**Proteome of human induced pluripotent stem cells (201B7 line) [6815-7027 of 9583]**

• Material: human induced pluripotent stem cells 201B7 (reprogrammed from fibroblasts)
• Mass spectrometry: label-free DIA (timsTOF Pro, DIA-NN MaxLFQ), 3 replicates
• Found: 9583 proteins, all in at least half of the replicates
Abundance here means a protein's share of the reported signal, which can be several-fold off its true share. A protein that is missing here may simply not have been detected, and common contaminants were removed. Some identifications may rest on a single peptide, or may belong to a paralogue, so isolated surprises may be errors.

• RASSF7 (Ras association domain-containing protein 7) — 13 ppm
• RAD9A (Cell cycle checkpoint control protein RAD9A) — 13 ppm
• DYNLT2B (Dynein light chain Tctex-type protein 2B) — 13 ppm
• SLC2A6 (Solute carrier family 2, facilitated glucose transporter member 6) — 13 ppm
• QSOX1 (Sulfhydryl oxidase 1) — 13 ppm
• USP37 (Ubiquitin carboxyl-terminal hydrolase 37) — 13 ppm
• FLII (Protein flightless-1 homolog) — 13 ppm
• FAM184B (Protein FAM184B) — 13 ppm
• BRIP1 (Fanconi anemia group J protein) — 13 ppm
• C14orf119 (Uncharacterized protein C14orf119) — 13 ppm
• NOMO2 (BOS complex subunit NOMO2) — 13 ppm
• DNAL1 (Dynein axonemal light chain 1) — 13 ppm
• SLC6A8 (Sodium- and chloride-dependent creatine transporter 1) — 13 ppm
• DUSP6 (Dual specificity protein phosphatase 6) — 13 ppm
• ATL1 (Atlastin-1) — 13 ppm
• SLIT2 (Slit homolog 2 protein) — 13 ppm
• ZNF724 (Zinc finger protein 724) — 13 ppm
• BBS9 (Protein PTHB1) — 13 ppm
• RNF121 (E3 ubiquitin ligase RNF121) — 13 ppm
• CTTNBP2 (Cortactin-binding protein 2) — 13 ppm
• ERCC6 (DNA excision repair protein ERCC-6) — 13 ppm
• SEMA3A (Semaphorin-3A) — 13 ppm
• FBXW8 (F-box/WD repeat-containing protein 8) — 13 ppm
• PHF2 (Lysine-specific demethylase PHF2) — 13 ppm
• RAPGEF2 (Rap guanine nucleotide exchange factor 2) — 13 ppm
• TRO (Trophinin) — 13 ppm
• TPPP3 (Tubulin polymerization-promoting protein family member 3) — 13 ppm
• SLC29A3 (Equilibrative nucleoside transporter 3) — 13 ppm
• HELZ (Probable helicase with zinc finger domain) — 13 ppm
• ZC3HAV1L (Zinc finger CCCH-type antiviral protein 1-like) — 13 ppm
• ZNF608 (Zinc finger protein 608) — 13 ppm
• RABEP2 (Rab GTPase-binding effector protein 2) — 13 ppm
• MAGI2 (Membrane-associated guanylate kinase, WW and PDZ domain-containing protein 2) — 13 ppm
• RBCK1 (RanBP-type and C3HC4-type zinc finger-containing protein 1) — 13 ppm
• OTUD7B (OTU domain-containing protein 7B) — 13 ppm
• RNF149 (E3 ubiquitin-protein ligase RNF149) — 13 ppm
• SLC25A20 (Mitochondrial carnitine/acylcarnitine carrier protein) — 13 ppm
• MUC5AC (Mucin-5AC) — 13 ppm
• TMEM51 (Transmembrane protein 51) — 13 ppm
• ZNF362 (Zinc finger protein 362) — 13 ppm
• PRKAR1B (cAMP-dependent protein kinase type I-beta regulatory subunit) — 13 ppm
• NMU (Neuromedin-U) — 13 ppm
• NFKBIB (NF-kappa-B inhibitor beta) — 13 ppm
• TLE4 (Transducin-like enhancer protein 4) — 13 ppm
• S100PBP (S100P-binding protein) — 13 ppm
• DGKZ (Diacylglycerol kinase zeta) — 13 ppm
• FAM53C (Protein FAM53C) — 13 ppm
• IP6K1 (Inositol hexakisphosphate kinase 1) — 13 ppm
• LOXHD1 (Lipoxygenase homology domain-containing protein 1) — 13 ppm
• PLPP1 (Phospholipid phosphatase 1) — 13 ppm
• ATP8A1 (Phospholipid-transporting ATPase IA) — 13 ppm
• TAPBP (Tapasin) — 13 ppm
• CPZ (Carboxypeptidase Z) — 13 ppm
• CLDN3 (Claudin-3) — 13 ppm
• PMEL (Melanocyte protein PMEL) — 13 ppm
• PACSIN1 (Protein kinase C and casein kinase substrate in neurons protein 1) — 13 ppm
• MAF1 (Repressor of RNA polymerase III transcription MAF1 homolog) — 13 ppm
• KBTBD8 (Kelch repeat and BTB domain-containing protein 8) — 13 ppm
• CASP7 (Caspase-7) — 13 ppm
• SIGMAR1 (Sigma non-opioid intracellular receptor 1) — 13 ppm
• EIF2B4 (Translation initiation factor eIF2B subunit delta) — 13 ppm
• R3HDM2 (R3H domain-containing protein 2) — 13 ppm
• SLC23A2 (Solute carrier family 23 member 2) — 13 ppm
• ABAT (4-aminobutyrate aminotransferase, mitochondrial) — 13 ppm
• SCN7A (Sodium channel protein type 7 subunit alpha) — 13 ppm
• MAT1A (S-adenosylmethionine synthase isoform type-1) — 13 ppm
• LCOR (Ligand-dependent corepressor) — 13 ppm
• PHACTR2 (Phosphatase and actin regulator 2) — 13 ppm
• ATXN1L (Ataxin-1-like) — 13 ppm
• ACTR8 (Actin-related protein 8) — 13 ppm
• HMGXB4 (HMG domain-containing protein 4) — 13 ppm
• ATP10D (Phospholipid-transporting ATPase VD) — 13 ppm
• SLC5A3 (Sodium/myo-inositol cotransporter) — 13 ppm
• CPSF4 (Cleavage and polyadenylation specificity factor subunit 4) — 13 ppm
• ZDHHC18 (Palmitoyltransferase ZDHHC18) — 13 ppm
• TGFB1 (Transforming growth factor beta-1 proprotein) — 13 ppm
• TNFRSF8 (Tumor necrosis factor receptor superfamily member 8) — 13 ppm
• ZNF668 (Zinc finger protein 668) — 13 ppm
• TAF5L (TAF5-like RNA polymerase II p300/CBP-associated factor-associated factor 65 kDa subunit 5L) — 13 ppm
• TMEM41A (Transmembrane protein 41A) — 13 ppm
• GPN3 (GPN-loop GTPase 3) — 13 ppm
• CLYBL (Citramalyl-CoA lyase, mitochondrial) — 13 ppm
• INIP (SOSS complex subunit C) — 13 ppm
• ICE2 (Little elongation complex subunit 2) — 13 ppm
• GNA12 (Guanine nucleotide-binding protein subunit alpha-12) — 13 ppm
• CNTNAP1 (Contactin-associated protein 1) — 13 ppm
• STK25 (Serine/threonine-protein kinase 25) — 13 ppm
• ARPIN (Arpin) — 13 ppm
• MICOS13 (MICOS complex subunit MIC13) — 13 ppm
• LZTR1 (Leucine-zipper-like transcriptional regulator 1) — 13 ppm
• DPH7 (Diphthine methyltransferase) — 13 ppm
• CHD6 (Chromodomain-helicase-DNA-binding protein 6) — 13 ppm
• IFT172 (Intraflagellar transport protein 172 homolog) — 13 ppm
• IQSEC2 (IQ motif and SEC7 domain-containing protein 2) — 13 ppm
• TEAD1 (Transcriptional enhancer factor TEF-1) — 13 ppm
• FBXO46 (F-box only protein 46) — 13 ppm
• UBE2B (Ubiquitin-conjugating enzyme E2 B) — 13 ppm
• PABPC4 (Polyadenylate-binding protein 4) — 13 ppm
• NELL2 (Protein kinase C-binding protein NELL2) — 13 ppm
• ELF2 (ETS-related transcription factor Elf-2) — 13 ppm
• TSPAN9 (Tetraspanin-9) — 13 ppm
• PSMC3IP (Homologous-pairing protein 2 homolog) — 13 ppm
• GSTM4 (Glutathione S-transferase Mu 4) — 13 ppm
• ANKRD11 (Ankyrin repeat domain-containing protein 11) — 13 ppm
• B3GNT6 (Acetylgalactosaminyl-O-glycosyl-glycoprotein beta-1,3-N-acetylglucosaminyltransferase) — 13 ppm
• CDC42SE2 (CDC42 small effector protein 2) — 13 ppm
• FBRSL1 (Fibrosin-1-like protein) — 13 ppm
• RNF170 (E3 ubiquitin-protein ligase RNF170) — 13 ppm
• TNKS2 (Poly [ADP-ribose] polymerase tankyrase-2) — 13 ppm
• PLEKHG4B (Pleckstrin homology domain-containing family G member 4B) — 13 ppm
• BECN1 (Beclin-1) — 13 ppm
• LMBRD1 (Lysosomal cobalamin transport escort protein LMBD1) — 13 ppm
• ZNF627 (Zinc finger protein 627) — 13 ppm
• MCUB (Calcium uniporter regulatory subunit MCUb, mitochondrial) — 13 ppm
• P4HA1 (Prolyl 4-hydroxylase subunit alpha-1) — 13 ppm
• NFAT5 (Nuclear factor of activated T-cells 5) — 13 ppm
• TAOK3 (Serine/threonine-protein kinase TAO3) — 13 ppm
• TSTD2 (Thiosulfate sulfurtransferase/rhodanese-like domain-containing protein 2) — 13 ppm
• TBC1D24 (TBC1 domain family member 24) — 13 ppm
• COMMD3 (COMM domain-containing protein 3) — 13 ppm
• UBE2G2 (Ubiquitin-conjugating enzyme E2 G2) — 13 ppm
• PLEKHM2 (Pleckstrin homology domain-containing family M member 2) — 13 ppm
• ZNF623 (Zinc finger protein 623) — 13 ppm
• RPGR (X-linked retinitis pigmentosa GTPase regulator) — 13 ppm
• ZNF316 (Zinc finger protein 316) — 13 ppm
• GABPB1 (GA-binding protein subunit beta-1) — 13 ppm
• GORASP1 (Golgi reassembly-stacking protein 1) — 13 ppm
• ARK2N (Protein ARK2N) — 13 ppm
• SAC3D1 (SAC3 domain-containing protein 1) — 13 ppm
• SOX13 (Transcription factor SOX-13) — 13 ppm
• UBXN2A (UBX domain-containing protein 2A) — 13 ppm
• TRNAU1AP (tRNA selenocysteine 1-associated protein 1) — 13 ppm
• CASP8AP2 (CASP8-associated protein 2) — 13 ppm
• ADGRF4 (Adhesion G protein-coupled receptor F4) — 13 ppm
• SYNGR3 (Synaptogyrin-3) — 13 ppm
• BORCS7 (BLOC-1-related complex subunit 7) — 13 ppm
• RAB11FIP4 (Rab11 family-interacting protein 4) — 13 ppm
• ZFP2 (Zinc finger protein ZFP2) — 13 ppm
• MARF1 (Meiosis regulator and mRNA stability factor 1) — 13 ppm
• HECW2 (E3 ubiquitin-protein ligase HECW2) — 13 ppm
• TRIM3 (Tripartite motif-containing protein 3) — 13 ppm
• ADGRL1 (Adhesion G protein-coupled receptor L1) — 13 ppm
• DDHD2 (Triacylglycerol hydrolase DDHD2) — 12 ppm
• TECPR1 (Tectonin beta-propeller repeat-containing protein 1) — 12 ppm
• OPTN (Optineurin) — 12 ppm
• RNF10 (E3 ubiquitin-protein ligase RNF10) — 12 ppm
• FBXO5 (F-box only protein 5) — 12 ppm
• ERRFI1 (ERBB receptor feedback inhibitor 1) — 12 ppm
• CENPN (Centromere protein N) — 12 ppm
• OGG1 (N-glycosylase/DNA lyase) — 12 ppm
• TBC1D16 (TBC1 domain family member 16) — 12 ppm
• POLL (DNA polymerase lambda) — 12 ppm
• ZNF7 (Zinc finger protein 7) — 12 ppm
• R3HCC1L (Coiled-coil domain-containing protein R3HCC1L) — 12 ppm
• MATCAP1 (Microtubule-associated tyrosine carboxypeptidase 1) — 12 ppm
• SMYD4 (Protein-lysine N-methyltransferase SMYD4) — 12 ppm
• FCHO2 (F-BAR domain only protein 2) — 12 ppm
• PPP1R37 (Protein phosphatase 1 regulatory subunit 37) — 12 ppm
• DNAJC30 (DnaJ homolog subfamily C member 30, mitochondrial) — 12 ppm
• REPIN1 (DNA-binding protein REPIN1) — 12 ppm
• CLK3 (Dual specificity protein kinase CLK3) — 12 ppm
• MANEA (Glycoprotein endo-alpha-1,2-mannosidase) — 12 ppm
• GON4L (GON-4-like protein) — 12 ppm
• ZNF512B (Zinc finger protein 512B) — 12 ppm
• CRELD1 (Protein disulfide isomerase CRELD1) — 12 ppm
• CASP8 (Caspase-8) — 12 ppm
• WNT10A (Protein Wnt-10a) — 12 ppm
• PLSCR1 (Phospholipid scramblase 1) — 12 ppm
• SCAMP5 (Secretory carrier-associated membrane protein 5) — 12 ppm
• ARHGAP23 (Rho GTPase-activating protein 23) — 12 ppm
• ASB6 (Ankyrin repeat and SOCS box protein 6) — 12 ppm
• TSPAN18 (Tetraspanin-18) — 12 ppm
• MCPH1 (Microcephalin) — 12 ppm
• CRADD (Death domain-containing protein CRADD) — 12 ppm
• ROGDI (Protein rogdi homolog) — 12 ppm
• MGAM2 (Probable maltase-glucoamylase 2) — 12 ppm
• PGS1 (CDP-diacylglycerol--glycerol-3-phosphate 3-phosphatidyltransferase, mitochondrial) — 12 ppm
• PRPF40B (Pre-mRNA-processing factor 40 homolog B) — 12 ppm
• FHIT (Bis(5'-adenosyl)-triphosphatase) — 12 ppm
• XKR8 (XK-related protein 8) — 12 ppm
• ASAP2 (Arf-GAP with SH3 domain, ANK repeat and PH domain-containing protein 2) — 12 ppm
• BAD (Bcl2-associated agonist of cell death) — 12 ppm
• CIZ1 (Cip1-interacting zinc finger protein) — 12 ppm
• FBN2 (Fibrillin-2) — 12 ppm
• LOXL2 (Lysyl oxidase homolog 2) — 12 ppm
• AKAP10 (A-kinase anchor protein 10, mitochondrial) — 12 ppm
• LARGE1 (Xylosyl- and glucuronyltransferase LARGE1) — 12 ppm
• DEF8 (Differentially expressed in FDCP 8 homolog) — 12 ppm
• DHRS2 (Dehydrogenase/reductase SDR family member 2, mitochondrial) — 12 ppm
• ZMIZ2 (Zinc finger MIZ domain-containing protein 2) — 12 ppm
• PITPNM2 (Membrane-associated phosphatidylinositol transfer protein 2) — 12 ppm
• PNPLA2 (Patatin-like phospholipase domain-containing protein 2) — 12 ppm
• SATB1 (DNA-binding protein SATB1) — 12 ppm
• LMBR1 (Limb region 1 protein homolog) — 12 ppm
• ZNF355P (Putative zinc finger protein 355P) — 12 ppm
• MINDY2 (Ubiquitin carboxyl-terminal hydrolase MINDY-2) — 12 ppm
• FBXL3 (F-box/LRR-repeat protein 3) — 12 ppm
• D2HGDH (D-2-hydroxyglutarate dehydrogenase, mitochondrial) — 12 ppm
• SLC6A9 (Sodium- and chloride-dependent glycine transporter 1) — 12 ppm
• ZNF670 (Zinc finger protein 670) — 12 ppm
• ADAMTS20 (A disintegrin and metalloproteinase with thrombospondin motifs 20) — 12 ppm
• TAF1A (TATA box-binding protein-associated factor RNA polymerase I subunit A) — 12 ppm
• E2F6 (Transcription factor E2F6) — 12 ppm
• NDRG4 (Protein NDRG4) — 12 ppm
• LRCH1 (Leucine-rich repeat and calponin homology domain-containing protein 1) — 12 ppm
• ADAT2 (tRNA-specific adenosine deaminase 2) — 12 ppm
• PHETA2 (Sesquipedalian-2) — 12 ppm
• NBR1 (Next to BRCA1 gene 1 protein) — 12 ppm
• SNX19 (Sorting nexin-19) — 12 ppm
• COX11 (Cytochrome c oxidase assembly protein COX11, mitochondrial) — 12 ppm
• GTF2IRD1 (General transcription factor II-I repeat domain-containing protein 1) — 12 ppm
• TMEM259 (Membralin) — 12 ppm
• ATF7 (Cyclic AMP-dependent transcription factor ATF-7) — 12 ppm